## Uncharacterized protein (TGGT1_275650), Toxoplasma gondii

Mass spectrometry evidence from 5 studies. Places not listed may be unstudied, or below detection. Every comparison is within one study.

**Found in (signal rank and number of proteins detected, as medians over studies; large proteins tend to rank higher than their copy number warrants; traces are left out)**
tachyzoites — no. 130 of 4400 (3 studies, 49 to 170)
cultured cells — no. 110 of 2600 (1 study)

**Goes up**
Toxoplasma gondii infection vs uninfected, in cultured human cells: quantified only in infected (n=6)